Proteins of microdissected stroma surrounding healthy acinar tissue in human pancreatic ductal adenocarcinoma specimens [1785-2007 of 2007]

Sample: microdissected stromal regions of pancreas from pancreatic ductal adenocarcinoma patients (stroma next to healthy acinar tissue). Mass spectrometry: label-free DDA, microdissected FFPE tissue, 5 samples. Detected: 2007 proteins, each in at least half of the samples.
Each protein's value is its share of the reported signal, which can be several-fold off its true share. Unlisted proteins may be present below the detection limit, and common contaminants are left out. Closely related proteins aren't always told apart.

rank	symbol	accession	protein name	abundance (ppm)	seen in
1785	PRMT1	Q99873	Protein arginine N-methyltransferase 1	4.5	4/5
1786	SF3A1	Q15459	Splicing factor 3A subunit 1	4.4	3/5
1787	UBE2K	P61086	Ubiquitin-conjugating enzyme E2 K	4.4	5/5
1788	GBF1	Q92538	Golgi-specific brefeldin A-resistance guanine nucleotide exchange factor 1	4.4	4/5
1789	MFGE8	Q08431	Lactadherin	4.3	3/5
1790	DDRGK1	Q96HY6	DDRGK domain-containing protein 1	4.3	4/5
1791	BCAT2	O15382	Branched-chain-amino-acid aminotransferase, mitochondrial	4.3	3/5
1792	SLC25A4	P12235	ADP/ATP translocase 1	4.3	3/5
1793	HDGFL3	Q9Y3E1	Hepatoma-derived growth factor-related protein 3	4.2	3/5
1794	NAT10	Q9H0A0	RNA cytidine acetyltransferase	4.2	3/5
1795	EMILIN2	Q9BXX0	EMILIN-2	4.2	3/5
1796	RAB13	P51153	Ras-related protein Rab-13	4.2	4/5
1797	CYB5B	O43169	Cytochrome b5 type B	4.2	4/5
1798	DUSP3	P51452	Dual specificity protein phosphatase 3	4.2	5/5
1799	DHX30	Q7L2E3	ATP-dependent RNA helicase DHX30	4.2	3/5
1800	MRPS26	Q9BYN8	Small ribosomal subunit protein mS26	4.1	3/5
1801	ITGAX	P20702	Integrin alpha-X	4.1	3/5
1802	EIF2B3	Q9NR50	Translation initiation factor eIF2B subunit gamma	4.1	5/5
1803	SSB	P05455	Lupus La protein	4.1	5/5
1804	COPZ1	P61923	Coatomer subunit zeta-1	4.1	4/5
1805	TM9SF3	Q9HD45	Transmembrane 9 superfamily member 3	4.1	5/5
1806	ECI2	O75521	Enoyl-CoA delta isomerase 2	4	4/5
1807	COX7C	P15954	Cytochrome c oxidase subunit 7C, mitochondrial	4	5/5
1808	GIMAP4	Q9NUV9	GTPase IMAP family member 4	4	3/5
1809	MYG1	Q9HB07	MYG1 exonuclease	4	3/5
1810	PDAP1	Q13442	28 kDa heat- and acid-stable phosphoprotein	4	4/5
1811	IVL	P07476	Involucrin	4	3/5
1812	GMFG	O60234	Glia maturation factor gamma	4	5/5
1813	RAB32	Q13637	Ras-related protein Rab-32	4	3/5
1814	FBXO2	Q9UK22	F-box only protein 2	3.9	3/5
1815	PSMC4	P43686	26S proteasome regulatory subunit 6B	3.9	4/5
1816	MMP14	P50281	Matrix metalloproteinase-14	3.9	3/5
1817	UCHL5	Q9Y5K5	Ubiquitin carboxyl-terminal hydrolase isozyme L5	3.9	3/5
1818	PHPT1	Q9NRX4	14 kDa phosphohistidine phosphatase	3.8	5/5
1819	SFXN1	Q9H9B4	Sideroflexin-1	3.8	4/5
1820	TAF15	Q92804	TATA-binding protein-associated factor 2N	3.8	5/5
1821	MYO5C	Q9NQX4	Unconventional myosin-Vc	3.8	4/5
1822	HTRA2	O43464	Serine protease HTRA2, mitochondrial	3.8	3/5
1823	UAP1	Q16222	UDP-N-acetylhexosamine pyrophosphorylase	3.8	3/5
1824	FAM120A	Q9NZB2	Constitutive coactivator of PPAR-gamma-like protein 1	3.8	4/5
1825	TPMT	P51580	Thiopurine S-methyltransferase	3.8	4/5
1826	ACOT9	Q9Y305	Acyl-coenzyme A thioesterase 9, mitochondrial	3.7	5/5
1827	ALG5	Q9Y673	Dolichyl-phosphate beta-glucosyltransferase	3.7	4/5
1828	FABP3	P05413	Fatty acid-binding protein, heart	3.7	4/5
1829	ADSL	P30566	Adenylosuccinate lyase	3.7	5/5
1830	F11R	Q9Y624	Junctional adhesion molecule A	3.7	3/5
1831	NUP205	Q92621	Nuclear pore complex protein Nup205	3.7	4/5
1832	ITGB4	P16144	Integrin beta-4	3.7	4/5
1833	NDUFS8	O00217	NADH dehydrogenase [ubiquinone] iron-sulfur protein 8, mitochondrial	3.7	4/5
1834	PRKAR1A	P10644	cAMP-dependent protein kinase type I-alpha regulatory subunit	3.6	5/5
1835	AGPS	O00116	Alkyldihydroxyacetonephosphate synthase, peroxisomal	3.6	5/5
1836	RAB31	Q13636	Ras-related protein Rab-31	3.6	5/5
1837	SERPINB5	P36952	Serpin B5	3.6	3/5
1838	MGST3	O14880	Glutathione S-transferase 3, mitochondrial	3.6	3/5
1839	GOLGA2	Q08379	Golgin subfamily A member 2	3.6	4/5
1840	SNU13	P55769	NHP2-like protein 1	3.6	3/5
1841	RPL37	P61927	Large ribosomal subunit protein eL37	3.6	4/5
1842	DHTKD1	Q96HY7	2-oxoadipate dehydrogenase complex component E1	3.6	3/5
1843	HMGN1	P05114	Non-histone chromosomal protein HMG-14	3.6	4/5
1844	FKBP2	P26885	Peptidyl-prolyl cis-trans isomerase FKBP2	3.6	5/5
1845	SLC25A12	O75746	Electrogenic aspartate/glutamate antiporter SLC25A12, mitochondrial	3.5	3/5
1846	SEPTIN6	Q14141	Septin-6	3.5	4/5
1847	RABGGTA	Q92696	Geranylgeranyl transferase type-2 subunit alpha	3.5	3/5
1848	SLC25A22	Q9H936	Mitochondrial glutamate carrier 1	3.5	4/5
1849	PMPCA	Q10713	Mitochondrial-processing peptidase subunit alpha	3.5	3/5
1850	SEC62	Q99442	Translocation protein SEC62	3.5	3/5
1851	TBC1D2B	Q9UPU7	TBC1 domain family member 2B	3.5	3/5
1852	TPPP3	Q9BW30	Tubulin polymerization-promoting protein family member 3	3.5	3/5
1853	TPP2	P29144	Tripeptidyl-peptidase 2	3.4	3/5
1854	MLYCD	O95822	Malonyl-CoA decarboxylase, mitochondrial	3.4	5/5
1855	MRPS22	P82650	Small ribosomal subunit protein mS22	3.4	3/5
1856	ASPH	Q12797	Aspartyl/asparaginyl beta-hydroxylase	3.4	3/5
1857	MGLL	Q99685	Monoglyceride lipase	3.4	3/5
1858	SLK	Q9H2G2	STE20-like serine/threonine-protein kinase	3.3	4/5
1859	SRSF10	O75494	Serine/arginine-rich splicing factor 10	3.3	3/5
1860	CYP20A1	Q6UW02	Cytochrome P450 20A1	3.3	3/5
1861	SIRPA	P78324	Tyrosine-protein phosphatase non-receptor type substrate 1	3.3	3/5
1862	BAX	Q07812	Apoptosis regulator BAX	3.3	3/5
1863	STOML2	Q9UJZ1	Stomatin-like protein 2, mitochondrial	3.3	3/5
1864	EIF5B	O60841	Eukaryotic translation initiation factor 5B	3.2	5/5
1865	SLC43A1	O75387	Large neutral amino acids transporter small subunit 3	3.2	3/5
1866	PLBD2	Q8NHP8	Putative phospholipase B-like 2	3.2	3/5
1867	BROX	Q5VW32	BRO1 domain-containing protein BROX	3.2	3/5
1868	FDXR	P22570	NADPH:adrenodoxin oxidoreductase, mitochondrial	3.2	3/5
1869	RPL38	P63173	Large ribosomal subunit protein eL38	3.1	3/5
1870	THBS4	P35443	Thrombospondin-4	3.1	3/5
1871	DUT	P33316	Deoxyuridine 5'-triphosphate nucleotidohydrolase, mitochondrial	3.1	3/5
1872	ARIH1	Q9Y4X5	E3 ubiquitin-protein ligase ARIH1	3	3/5
1873	ABHD10	Q9NUJ1	Palmitoyl-protein thioesterase ABHD10, mitochondrial	3	3/5
1874	PSMD10	O75832	26S proteasome non-ATPase regulatory subunit 10	3	4/5
1875	KLK1	P06870	Kallikrein-1	2.9	3/5
1876	ODR4	Q5SWX8	Protein odr-4 homolog	2.9	3/5
1877	PAIP1	Q9H074	Polyadenylate-binding protein-interacting protein 1	2.9	5/5
1878	TPST2	O60704	Protein-tyrosine sulfotransferase 2	2.9	4/5
1879	CDIPT	O14735	CDP-diacylglycerol--inositol 3-phosphatidyltransferase	2.9	4/5
1880	PRPS2	P11908	Ribose-phosphate pyrophosphokinase 2	2.8	3/5
1881	NDUFS6	O75380	NADH dehydrogenase [ubiquinone] iron-sulfur protein 6, mitochondrial	2.8	5/5
1882	TXNL1	O43396	Thioredoxin-like protein 1	2.8	3/5
1883	PCOLCE	Q15113	Procollagen C-endopeptidase enhancer 1	2.8	3/5
1884	P4HA1	P13674	Prolyl 4-hydroxylase subunit alpha-1	2.8	3/5
1885	PDHX	O00330	Pyruvate dehydrogenase protein X component, mitochondrial	2.8	4/5
1886	NDUFB8	O95169	NADH dehydrogenase [ubiquinone] 1 beta subcomplex subunit 8, mitochondrial	2.7	4/5
1887	HDAC2	Q92769	Histone deacetylase 2	2.7	3/5
1888	TOLLIP	Q9H0E2	Toll-interacting protein	2.7	4/5
1889	COX5A	P20674	Cytochrome c oxidase subunit 5A, mitochondrial	2.7	3/5
1890	NAE1	Q13564	NEDD8-activating enzyme E1 regulatory subunit	2.6	3/5
1891	ARFGEF2	Q9Y6D5	Brefeldin A-inhibited guanine nucleotide-exchange protein 2	2.6	3/5
1892	UBA5	Q9GZZ9	Ubiquitin-like modifier-activating enzyme 5	2.6	3/5
1893	PREP	P48147	Prolyl endopeptidase	2.6	3/5
1894	GPR89B	P0CG08	Golgi pH regulator B	2.6	3/5
1895	ALOX5	P09917	Polyunsaturated fatty acid 5-lipoxygenase	2.6	3/5
1896	AIMP1	Q12904	Aminoacyl tRNA synthase complex-interacting multifunctional protein 1	2.6	4/5
1897	TM9SF1	O15321	Transmembrane 9 superfamily member 1	2.6	3/5
1898	TIMM29	Q9BSF4	Mitochondrial import inner membrane translocase subunit Tim29	2.5	3/5
1899	CPB2	Q96IY4	Carboxypeptidase B2	2.5	5/5
1900	GYG1	P46976	Glycogenin-1	2.5	4/5
1901	UBAP2L	Q14157	Ubiquitin-associated protein 2-like	2.5	3/5
1902	TMEM167A	Q8TBQ9	Protein kish-A	2.5	3/5
1903	NHERF1	O14745	Na(+)/H(+) exchange regulatory cofactor NHE-RF1	2.5	5/5
1904	PCNP	Q8WW12	PEST proteolytic signal-containing nuclear protein	2.5	3/5
1905	CBR3	O75828	Carbonyl reductase [NADPH] 3	2.3	4/5
1906	ALG2	Q9H553	Alpha-1,3/1,6-mannosyltransferase ALG2	2.3	3/5
1907	SEC11C	Q9BY50	Signal peptidase complex catalytic subunit SEC11C	2.3	5/5
1908	BCAT1	P54687	Branched-chain-amino-acid aminotransferase, cytosolic	2.3	3/5
1909	VAPB	O95292	Vesicle-associated membrane protein-associated protein B/C	2.3	3/5
1910	MYO5A	Q9Y4I1	Unconventional myosin-Va	2.3	3/5
1911	GAMT	Q14353	Guanidinoacetate N-methyltransferase	2.3	3/5
1912	DCPS	Q96C86	m7GpppX diphosphatase	2.3	3/5
1913	TMED5	Q9Y3A6	Transmembrane emp24 domain-containing protein 5	2.3	4/5
1914	UBXN1	Q04323	UBX domain-containing protein 1	2.3	5/5
1915	LNPEP	Q9UIQ6	Leucyl-cystinyl aminopeptidase	2.3	5/5
1916	CMAS	Q8NFW8	N-acylneuraminate cytidylyltransferase	2.3	4/5
1917	RAD21	O60216	Double-strand-break repair protein rad21 homolog	2.2	3/5
1918	TBC1D24	Q9ULP9	TBC1 domain family member 24	2.1	3/5
1919	PCBD1	P61457	Pterin-4-alpha-carbinolamine dehydratase	2.1	5/5
1920	PRKACA	P17612	cAMP-dependent protein kinase catalytic subunit alpha	2.1	3/5
1921	NRP1	O14786	Neuropilin-1	2.1	3/5
1922	SRSF3	P84103	Serine/arginine-rich splicing factor 3	2	3/5
1923	FNTA	P49354	Protein farnesyltransferase/geranylgeranyltransferase type-1 subunit alpha	2	4/5
1924	RP2	O75695	Protein XRP2	2	3/5
1925	SLC25A5	P05141	ADP/ATP translocase 2	2	4/5
1926	SARG	Q9BW04	Specifically androgen-regulated gene protein	2	3/5
1927	COQ8A	Q8NI60	Atypical kinase COQ8A, mitochondrial	2	3/5
1928	ARL3	P36405	ADP-ribosylation factor-like protein 3	1.9	4/5
1929	ATP2A3	Q93084	Sarcoplasmic/endoplasmic reticulum calcium ATPase 3	1.9	3/5
1930	OAS3	Q9Y6K5	2'-5'-oligoadenylate synthase 3	1.9	3/5
1931	DPP4	P27487	Dipeptidyl peptidase 4	1.8	4/5
1932	AARSD1	Q9BTE6	Alanyl-tRNA editing protein Aarsd1	1.8	3/5
1933	POGLUT3	Q7Z4H8	Protein O-glucosyltransferase 3	1.8	3/5
1934	FGL2	Q14314	Fibroleukin	1.8	3/5
1935	PKP3	Q9Y446	Plakophilin-3	1.8	4/5
1936	AHSA1	O95433	Activator of 90 kDa heat shock protein ATPase homolog 1	1.8	3/5
1937	HSPA2	P54652	Heat shock-related 70 kDa protein 2	1.8	3/5
1938	SNRPA1	P09661	U2 small nuclear ribonucleoprotein A'	1.8	3/5
1939	NIPSNAP1	Q9BPW8	Protein NipSnap homolog 1	1.8	3/5
1940	HNRNPH1	P31943	Heterogeneous nuclear ribonucleoprotein H	1.7	3/5
1941	ACSM3	Q53FZ2	Acyl-coenzyme A synthetase ACSM3, mitochondrial	1.7	4/5
1942	DDX46	Q7L014	Probable ATP-dependent RNA helicase DDX46	1.7	3/5
1943	GPC6	Q9Y625	Glypican-6	1.6	3/5
1944	MRPL49	Q13405	Large ribosomal subunit protein mL49	1.6	3/5
1945	UGT1A10	Q9HAW8	UDP-glucuronosyltransferase 1A10	1.6	3/5
1946	EIF1B	O60739	Eukaryotic translation initiation factor 1b	1.6	4/5
1947	NAGA	P17050	Alpha-N-acetylgalactosaminidase	1.6	4/5
1948	WDFY1	Q8IWB7	WD repeat and FYVE domain-containing protein 1	1.5	4/5
1949	CAMK2D	Q13557	Calcium/calmodulin-dependent protein kinase type II subunit delta	1.5	5/5
1950	COQ7	Q99807	NADPH-dependent 3-demethoxyubiquinone 3-hydroxylase, mitochondrial	1.5	4/5
1951	TOMM70	O94826	Mitochondrial import receptor subunit TOM70	1.5	3/5
1952	PI4KA	P42356	Phosphatidylinositol 4-kinase alpha	1.5	3/5
1953	TMEM33	P57088	Transmembrane protein 33	1.5	3/5
1954	PPA2	Q9H2U2	Inorganic pyrophosphatase 2, mitochondrial	1.4	3/5
1955	ACAT2	Q9BWD1	Acetyl-CoA acetyltransferase, cytosolic	1.4	4/5
1956	ACTR1A	P61163	Alpha-centractin	1.4	3/5
1957	CD36	P16671	Platelet glycoprotein 4	1.4	3/5
1958	ECHDC3	Q96DC8	Enoyl-CoA hydratase domain-containing protein 3, mitochondrial	1.4	3/5
1959	RBP1	P09455	Retinol-binding protein 1	1.3	3/5
1960	OSTF1	Q92882	Osteoclast-stimulating factor 1	1.3	3/5
1961	VPS36	Q86VN1	Vacuolar protein-sorting-associated protein 36	1.3	3/5
1962	SGPL1	O95470	Sphingosine-1-phosphate lyase 1	1.3	3/5
1963	PEX11B	O96011	Peroxisomal membrane protein 11B	1.3	3/5
1964	SPTAN1	Q13813	Spectrin alpha chain, non-erythrocytic 1	1.3	3/5
1965	NUDT21	O43809	Cleavage and polyadenylation specificity factor subunit 5	1.3	3/5
1966	UQCR10	Q9UDW1	Cytochrome b-c1 complex subunit 9	1.2	3/5
1967	PFDN2	Q9UHV9	Prefoldin subunit 2	1.2	3/5
1968	SNAP23	O00161	Synaptosomal-associated protein 23	1.2	3/5
1969	LAMC3	Q9Y6N6	Laminin subunit gamma-3	1.2	3/5
1970	SAR1A	Q9NR31	Small COPII coat GTPase SAR1A	1.1	3/5
1971	IDH3B	O43837	Isocitrate dehydrogenase [NAD] subunit beta, mitochondrial	1.1	3/5
1972	DERA	Q9Y315	Deoxyribose-phosphate aldolase	1.1	3/5
1973	LRG1	P02750	Leucine-rich alpha-2-glycoprotein	1.1	3/5
1974	NDUFS7	O75251	NADH dehydrogenase [ubiquinone] iron-sulfur protein 7, mitochondrial	1.1	3/5
1975	SLC25A11	Q02978	Mitochondrial 2-oxoglutarate/malate carrier protein	1	3/5
1976	PSMC3	P17980	26S proteasome regulatory subunit 6A	1	3/5
1977	WIPF1	O43516	WAS/WASL-interacting protein family member 1	1	3/5
1978	SH3PXD2B	A1X283	SH3 and PX domain-containing protein 2B	1	3/5
1979	METAP2	P50579	Methionine aminopeptidase 2	0.98	3/5
1980	EPS8L2	Q9H6S3	Epidermal growth factor receptor kinase substrate 8-like protein 2	0.96	3/5
1981	RALA	P11233	Ras-related protein Ral-A	0.96	4/5
1982	VAV2	P52735	Guanine nucleotide exchange factor VAV2	0.92	3/5
1983	SORD	Q00796	Sorbitol dehydrogenase	0.89	4/5
1984	PAICS	P22234	Bifunctional phosphoribosylaminoimidazole carboxylase/phosphoribosylaminoimidazole succinocarboxamide synthetase	0.89	3/5
1985	CD81	P60033	CD81 antigen	0.88	3/5
1986	CYP1B1	Q16678	Cytochrome P450 1B1	0.85	3/5
1987	AQP12B	A6NM10	Putative aquaporin-12B	0.84	3/5
1988	SEC23IP	Q9Y6Y8	SEC23-interacting protein	0.82	3/5
1989	CPSF7	Q8N684	Cleavage and polyadenylation specificity factor subunit 7	0.81	4/5
1990	GCLC	P48506	Glutamate--cysteine ligase catalytic subunit	0.78	4/5
1991	ADPRS	Q9NX46	ADP-ribosylhydrolase ARH3	0.75	3/5
1992	NDUFS4	O43181	NADH dehydrogenase [ubiquinone] iron-sulfur protein 4, mitochondrial	0.74	4/5
1993	ACP2	P11117	Lysosomal acid phosphatase	0.73	3/5
1994	CTSE	P14091	Cathepsin E	0.69	3/5
1995	RHOT1	Q8IXI2	Mitochondrial Rho GTPase 1	0.64	3/5
1996	COPS7A	Q9UBW8	COP9 signalosome complex subunit 7a	0.63	3/5
1997	LSM14A	Q8ND56	Protein LSM14 homolog A	0.62	3/5
1998	ANXA10	Q9UJ72	Annexin A10	0.56	3/5
1999	ERLEC1	Q96DZ1	Endoplasmic reticulum lectin 1	0.54	4/5
2000	GMFB	P60983	Glia maturation factor beta	0.53	3/5
2001	NHLRC2	Q8NBF2	NHL repeat-containing protein 2	0.52	3/5
2002	NCBP1	Q09161	Nuclear cap-binding protein subunit 1	0.49	3/5
2003	AP3M1	Q9Y2T2	AP-3 complex subunit mu-1	0.39	3/5
2004	NEK6	Q9HC98	Serine/threonine-protein kinase Nek6	0.36	3/5
2005	NPL	Q9BXD5	N-acetylneuraminate lyase	0.32	3/5
2006	DPY30	Q9C005	Protein dpy-30 homolog	0.25	3/5
2007	ATP5IF1	Q9UII2	ATPase inhibitor, mitochondrial	0.15	3/5